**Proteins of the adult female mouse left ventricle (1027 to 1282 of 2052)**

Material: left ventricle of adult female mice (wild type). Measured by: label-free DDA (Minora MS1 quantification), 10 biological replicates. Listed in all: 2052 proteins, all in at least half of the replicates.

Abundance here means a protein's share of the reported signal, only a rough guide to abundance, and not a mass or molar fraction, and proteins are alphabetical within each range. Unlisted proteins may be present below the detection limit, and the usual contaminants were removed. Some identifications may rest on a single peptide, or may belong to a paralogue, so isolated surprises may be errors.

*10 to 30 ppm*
gene,accession,protein_name
1700021F05Rik,D3Z316,Protein 1700021F05Rik
4930480E11Rik,Q0VG34,RIKEN cDNA 4930480E11 gene
Acad11,A0A0R4J0I6,Acyl-CoA dehydrogenase family member 11
Acsf3,Q3URE1,"Malonate--CoA ligase ACSF3, mitochondrial"
Acyp1,E9QJT5,Acylphosphatase
Adck1,Q9D0L4,AarF domain-containing protein kinase 1
Adprh,P54923,ADP-ribosylhydrolase ARH1
Afm,O89020,Afamin
Agk,Q9ESW4,"Acylglycerol kinase, mitochondrial"
Agpat3,Q9D517,1-acyl-sn-glycerol-3-phosphate acyltransferase gamma
Ahsa1,Q8BK64,Activator of 90 kDa heat shock protein ATPase homolog 1
Aimp2,Q8R010,Aminoacyl tRNA synthase complex-interacting multifunctional protein 2
Aldh1a1,P24549,Aldehyde dehydrogenase 1A1
Aldh7a1,Q9DBF1,Alpha-aminoadipic semialdehyde dehydrogenase
Apeh,Q8R146,Acylamino-acid-releasing enzyme
Apoc1,P34928,Apolipoprotein C-I
Arf3,P61205,ADP-ribosylation factor 3
Arhgef28,P97433,Rho guanine nucleotide exchange factor 28
Arpc5l,Q9D898,Actin-related protein 2/3 complex subunit 5-like protein
As3mt,Q91WU5,Arsenite methyltransferase
Bcap31,Q61335,B-cell receptor-associated protein 31
Blvra,Q9CY64,Biliverdin reductase A
Cars2,Q8BYM8,"Probable cysteine--tRNA ligase, mitochondrial"
Cbr4,Q91VT4,3-oxoacyl-[acyl-carrier-protein] reductase
Ccdc141,E9Q8Q6,Coiled-coil domain-containing protein 141
Ccdc90b,Q8C3X2,"Coiled-coil domain-containing protein 90B, mitochondrial"
Cct4,P80315,T-complex protein 1 subunit delta
Cdan1,Q8CC12,Codanin-1
Cisd2,Q9CQB5,CDGSH iron-sulfur domain-containing protein 2
Cisd3,B1AR13,"CDGSH iron-sulfur domain-containing protein 3, mitochondrial"
Clta,Q6PFA2,Clathrin light chain
Cmc2,Q8K199,COX assembly mitochondrial protein 2 homolog
Cmya5,E9QLJ0,Cardiomyopathy-associated protein 5
Cobll1,Q3UMF0,Cordon-bleu protein-like 1
Col14a1,K3W4R4,Collagen alpha-1(XIV) chain
Cops7a,Q9CZ04,COP9 signalosome complex subunit 7a
Cox7c,P17665,"Cytochrome c oxidase subunit 7C, mitochondrial"
Cpox,P36552,"Oxygen-dependent coproporphyrinogen-III oxidase, mitochondrial"
Cpq,Q9WVJ3,Carboxypeptidase Q
Crip1,A0A0G2JEK2,Cysteine-rich protein 1
Crk,Q64010,Adapter molecule crk
Dcun1d2,Q8BZJ7,DCN1-like protein 2
Ddx1,Q91VR5,ATP-dependent RNA helicase DDX1
Dmtn,Q9WV69,Dematin
Dnah17,K3W4R0,"Dynein heavy chain 17, axonemal"
Dnajb6,O54946,DnaJ homolog subfamily B member 6
Dpyd,Q8CHR6,Dihydropyrimidine dehydrogenase [NADP(+)]
Dync1i2,Q3TPJ8,Cytoplasmic dynein 1 intermediate chain 2
Ecsit,A0A0R4J174,"Evolutionarily conserved-signaling intermediate in Toll pathway, mitochondrial"
Eif2s2,Q99L45,Eukaryotic translation initiation factor 2 subunit 2
Eif4a2,P10630,Eukaryotic initiation factor 4A-II
Eml2,Q7TNG5,Echinoderm microtubule-associated protein-like 2
Endog,O08600,"Endonuclease G, mitochondrial"
Erp44,Q9D1Q6,Endoplasmic reticulum resident protein 44
F2,P19221,Prothrombin
Fam210a,Q8BGY7,Protein FAM210A
Farsb,Q9WUA2,Phenylalanine--tRNA ligase beta subunit
Fkbp1a,P26883,Peptidyl-prolyl cis-trans isomerase FKBP1A
Fubp1,Q3UUU2,Far upstream element-binding protein 1
Fyco1,Q8VDC1,FYVE and coiled-coil domain-containing protein 1
Gm10020,E9QAZ2,Ribosomal protein L15
Gmpr,Q9DCZ1,GMP reductase 1
Gnb1,P62874,Guanine nucleotide-binding protein G(I)/G(S)/G(T) subunit beta-1
Gng12,A0A0N4SW28,Guanine nucleotide-binding protein subunit gamma
Gstm7,Q80W21,Glutathione S-transferase Mu 7
Hars1,Q61035,"Histidine--tRNA ligase, cytoplasmic"
Hbb-y,P02104,Hemoglobin subunit epsilon-Y2
Hccs,P53702,Holocytochrome c-type synthase
Hint3,Q9CPS6,Adenosine 5'-monophosphoramidase HINT3
Impa1,O55023,Inositol monophosphatase 1
Ipo5,Q8BKC5,Importin-5
Iscu,D3Z7W0,"Iron-sulfur cluster assembly enzyme ISCU, mitochondrial"
Kars,Q8R2P8,Lysine--tRNA ligase
L2hgdh,Q91YP0,"L-2-hydroxyglutarate dehydrogenase, mitochondrial"
Lancl1,O89112,Glutathione S-transferase LANCL1
Lmnb2,A0A0R4J0Q5,Lamin-B2
Lyrm7,Q9DA03,Complex III assembly factor LYRM7
Lzic,Q8K3C3,Protein LZIC
Map2k2,Q63932,Dual specificity mitogen-activated protein kinase kinase 2
Mapre1,Q61166,Microtubule-associated protein RP/EB family member 1
Matr3,Q8K310,Matrin-3
Mavs,Q8VCF0,Mitochondrial antiviral-signaling protein
Mbl2,P41317,Mannose-binding protein C
Mdp1,Q9D967,Magnesium-dependent phosphatase 1
Me1,P06801,NADP-dependent malic enzyme
Metap2,Q3UI33,Methionine aminopeptidase 2
Mfap2,Q99PM0,Microfibril-associated glycoprotein 1
Mfn1,Q811U4,Mitofusin-1
Mgst1,E9QJW0,Microsomal glutathione S-transferase 1
Mpst,Q99J99,3-mercaptopyruvate sulfurtransferase
Mrpl58,Q8R035,Large ribosomal subunit protein mL62
Mrps28,Q9CY16,Small ribosomal subunit protein bS1m
Mtap,Q9CQ65,S-methyl-5'-thioadenosine phosphorylase
Mthfd1,Q922D8,"C-1-tetrahydrofolate synthase, cytoplasmic"
Mtpn,P62774,Myotrophin
Mybphl,Q5FW53,Myosin-binding protein H-like
Myh7b,A2AQP0,Myosin-7B
Myo1h,E9PWM9,Unconventional myosin-Ih
Myzap,Q3UIJ9,Myocardial zonula adherens protein
Nadk2,Q8C5H8,"NAD kinase 2, mitochondrial"
Nae1,Q8VBW6,NEDD8-activating enzyme E1 regulatory subunit
Naxd,K3W4M4,ATP-dependent (S)-NAD(P)H-hydrate dehydratase
Ndufaf2,Q59J78,NADH dehydrogenase [ubiquinone] 1 alpha subcomplex assembly factor 2
Ndufaf4,Q9D1H6,NADH dehydrogenase [ubiquinone] 1 alpha subcomplex assembly factor 4
Nedd4,P46935,E3 ubiquitin-protein ligase NEDD4
Nmnat3,Q99JR6,Nicotinamide/nicotinic acid mononucleotide adenylyltransferase 3
Nono,Q99K48,Non-POU domain-containing octamer-binding protein
Nudt2,P56380,Bis(5'-nucleosyl)-tetraphosphatase [asymmetrical]
Opa3,Q505D7,Optic atrophy 3 protein homolog
Oplah,Q8K010,5-oxoprolinase
Oxnad1,Q8VE38,Oxidoreductase NAD-binding domain-containing protein 1
Pafah1b1,P63005,Platelet-activating factor acetylhydrolase IB subunit beta
Palld,Q9ET54,Palladin
Pde4b,B1AWC9,Phosphodiesterase
Pdha2,P35487,"Pyruvate dehydrogenase E1 component subunit alpha, testis-specific form, mitochondrial"
Pdk4,O70571,"[Pyruvate dehydrogenase (acetyl-transferring)] kinase isozyme 4, mitochondrial"
Pdp1,A2AJQ0,"[Pyruvate dehydrogenase [acetyl-transferring]]-phosphatase 1, mitochondrial"
Pdxk,Q8K183,Pyridoxal kinase
Pfkl,P12382,"ATP-dependent 6-phosphofructokinase, liver type"
Pin1,Q9QUR7,Peptidyl-prolyl cis-trans isomerase NIMA-interacting 1
Pklr,G3X925,Pyruvate kinase
Pmm2,Q9Z2M7,Phosphomannomutase 2
Ppm1a,P49443,Protein phosphatase 1A
Ppp3cb,P48453,Serine/threonine-protein phosphatase 2B catalytic subunit beta isoform
Ppp5c,Q60676,Serine/threonine-protein phosphatase 5
Prxl2b,Q9DB60,Prostamide/prostaglandin F synthase
Psma2,P49722,Proteasome subunit alpha type-2
Psma3,O70435,Proteasome subunit alpha type-3
Psma4,Q9R1P0,Proteasome subunit alpha type-4
Psmb1,O09061,Proteasome subunit beta type-1
Psmb2,Q9R1P3,Proteasome subunit beta type-2
Psmb5,O55234,Proteasome subunit beta type-5
Psmc4,P54775,26S proteasome regulatory subunit 6B
Psmd1,Q3TXS7,26S proteasome non-ATPase regulatory subunit 1
Psmd13,Q9WVJ2,26S proteasome non-ATPase regulatory subunit 13
Psmd6,Q99JI4,26S proteasome non-ATPase regulatory subunit 6
Psme2,P97372,Proteasome activator complex subunit 2
Pura,P42669,Transcriptional activator protein Pur-alpha
Rab27b,Q99P58,Ras-related protein Rab-27B
Ralb,Q9JIW9,Ras-related protein Ral-B
Rcn3,Q8BH97,Reticulocalbin-3
Reep6,D3YTR1,Receptor expression-enhancing protein 6
Rpl9-ps6,A0A140T8T4,"Ribosomal protein L9, pseudogene 6"
Rplp1,P47955,Large ribosomal subunit protein P1
Rps15,P62843,Small ribosomal subunit protein uS19
Rps25,P62852,Small ribosomal subunit protein eS25
Rps6,P62754,Small ribosomal subunit protein eS6
Rps7,P62082,Small ribosomal subunit protein eS7
Rps9,Q6ZWN5,Small ribosomal subunit protein uS4
Sdhd,Q9CXV1,"Succinate dehydrogenase [ubiquinone] cytochrome b small subunit, mitochondrial"
Serpina3m,Q03734,Serine protease inhibitor A3M
Serpinb6b,O08804,NK13
Shmt2,Q9CZN7,"Serine hydroxymethyltransferase, mitochondrial"
Skp1,Q9WTX5,S-phase kinase-associated protein 1
Slc12a7,Q9WVL3,Solute carrier family 12 member 7
Slc25a22,Q9D6M3,Mitochondrial glutamate carrier 1
Snap23,Q9D3L3,Synaptosomal-associated protein
Snca,O55042,Alpha-synuclein
Snta1,Q61234,Alpha-1-syntrophin
Sri,Q6P069,Sorcin
Srsf1,H7BX95,Serine/arginine-rich-splicing factor 1
Suox,Q8R086,"Sulfite oxidase, mitochondrial"
Tango2,P54797,Transport and Golgi organization 2 homolog
Tax1bp3,Q9DBG9,Tax1-binding protein 3
Tcp1,P11983,T-complex protein 1 subunit alpha
Timm8a1,Q9WVA2,Mitochondrial import inner membrane translocase subunit Tim8 A
Timm8b,P62077,Mitochondrial import inner membrane translocase subunit Tim8 B
Timm9,Q9WV98,Mitochondrial import inner membrane translocase subunit Tim9
Tmed10,Q9D1D4,Transmembrane emp24 domain-containing protein 10
Tmem126a,Q9D8Y1,Transmembrane protein 126A
Tmem256,Q5F285,Transmembrane protein 256
Tollip,Q9QZ06,Toll-interacting protein
Tomm40,Q9QYA2,Mitochondrial import receptor subunit TOM40 homolog
Tomm6,Q9CQN3,Mitochondrial import receptor subunit TOM6 homolog
Ttc38,A3KMP2,Tetratricopeptide repeat protein 38
Tubb1,A2AQ07,Tubulin beta-1 chain
Tubb3,Q9ERD7,Tubulin beta-3 chain
Ube2k,P61087,Ubiquitin-conjugating enzyme E2 K
Ube2m,P61082,NEDD8-conjugating enzyme Ubc12
Uchl1,Q9R0P9,Ubiquitin carboxyl-terminal hydrolase isozyme L1
Vamp2,B0QZN5,Vesicle-associated membrane protein 2
Vwa5a,Q99KC8,von Willebrand factor A domain-containing protein 5A

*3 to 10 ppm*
gene,accession,name
Acox1,Q9R0H0,Peroxisomal acyl-coenzyme A oxidase 1
Acp6,Q8BP40,Lysophosphatidic acid phosphatase type 6
AK157302,I3ITR1,"Iron-sulfur cluster assembly 1 homolog, mitochondrial"
Akap1,O08715,"A-kinase anchor protein 1, mitochondrial"
Apip,Q9WVQ5,Methylthioribulose-1-phosphate dehydratase
Banf1,O54962,Barrier-to-autointegration factor
Capg,P24452,Macrophage-capping protein
Cds2,Q99L43,Phosphatidate cytidylyltransferase 2
Cfap20dc,Q6P2K3,Protein CFAP20DC
Ciapin1,F8WIK0,Anamorsin
Clic5,Q8BXK9,Chloride intracellular channel protein 5
Cmbl,Q8R1G2,Carboxymethylenebutenolidase homolog
Comt,O88587,Catechol O-methyltransferase
Cox7a2l,E9PZS8,"Cytochrome c oxidase subunit 7A-related protein, mitochondrial"
Cpn2,Q9DBB9,Carboxypeptidase N subunit 2
Cst3,P21460,Cystatin-C
Cuta,Q9CQ89,Protein CutA
Dnah10,D3YYQ8,"Dynein, axonemal, heavy chain 10"
Dnajc19,G3X8S1,"DnaJ (Hsp40) homolog, subfamily C, member 19, isoform CRA_c"
Dpt,Q9QZZ6,Dermatopontin
Ensa,P60840,Alpha-endosulfine
Fbln5,A0A1Y7VJW9,Fibulin-5
Gclm,O09172,Glutamate--cysteine ligase regulatory subunit
Ghitm,Q91VC9,Growth hormone-inducible transmembrane protein
Gimap4,Q99JY3,GTPase IMAP family member 4
Glrx,Q9QUH0,Glutaredoxin-1
Grb2,Q60631,Growth factor receptor-bound protein 2
Hmgb3,O54879,High mobility group protein B3
Hmox2,O70252,Heme oxygenase 2
Hnrnpf,Q9Z2X1,Heterogeneous nuclear ribonucleoprotein F
Hnrnph2,P70333,Heterogeneous nuclear ribonucleoprotein H2
Iba57,Q8CAK1,"Iron-sulfur cluster assembly factor IBA57, mitochondrial"
Igkv5-39,A0A075B5M7,Immunoglobulin kappa variable 5-39
Itih1,F8WJ05,Inter-alpha-trypsin inhibitor heavy chain H1
Kyat1,Q8BTY1,Kynurenine--oxoglutarate transaminase 1
Lman1,Q9D0F3,Protein ERGIC-53
Lman2,Q9DBH5,Vesicular integral-membrane protein VIP36
Ly6c1,A0A087WNZ5,Lymphocyte antigen 6C1
Mfap5,Q9QZJ6,Microfibrillar-associated protein 5
Mix23,Q8R3Q6,Protein MIX23
Mrpl39,Q9JKF7,Large ribosomal subunit protein mL39
Mrpl49,Q9CQ40,Large ribosomal subunit protein mL49
Mrps22,Q9CXW2,Small ribosomal subunit protein mS22
Mrps7,Q80X85,Small ribosomal subunit protein uS7m
Nars1,Q8BP47,"Asparagine--tRNA ligase, cytoplasmic"
Orm1,Q60590,Alpha-1-acid glycoprotein 1
Osbp,Q3B7Z2,Oxysterol-binding protein 1
Pdia4,A0A0R4J0Z1,Protein disulfide-isomerase A4
Plin5,Q8BVZ1,Perilipin-5
Popdc1,Q9ES83,Popeye domain-containing protein 1
Ppp1r3a,Q99MR9,Protein phosphatase 1 regulatory subunit 3A
Ppp1r7,Q3UM45,Protein phosphatase 1 regulatory subunit 7
Ppp2r5a,Q6PD03,Serine/threonine-protein phosphatase 2A 56 kDa regulatory subunit alpha isoform
Pptc7,Q6NVE9,Protein phosphatase PTC7 homolog
Prelp,Q9JK53,Prolargin
Psmd14,O35593,26S proteasome non-ATPase regulatory subunit 14
Ptcd3,Q14C51,Small ribosomal subunit protein mS39
Ptma,P26350,Prothymosin alpha
Rab5c,Q8C266,Ras-related protein Rab-5C
Rap1b,Q99JI6,Ras-related protein Rap-1b
Rbbp4,Q60972,Histone-binding protein RBBP4
Rbmx,Q9WV02,"RNA-binding motif protein, X chromosome"
Rdh14,Q9ERI6,Retinol dehydrogenase 14
Rrbp1,Q99PL5,Ribosome-binding protein 1
Scrn3,Q3TMH2,Secernin-3
Septin9,Q80UG5,Septin-9
Sh2d4a,Q9D7V1,SH2 domain-containing protein 4A
Sh3bgrl,Q9JJU8,Adapter Sh3bgrl
Snx2,Q9CWK8,Sorting nexin-2
Spcs3,Q6ZWQ7,Signal peptidase complex subunit 3
Tomm20,Q9DCC8,Mitochondrial import receptor subunit TOM20 homolog
Ubxn1,Q922Y1,UBX domain-containing protein 1
Xdh,Q00519,Xanthine dehydrogenase/oxidase
Zyx,Q62523,Zyxin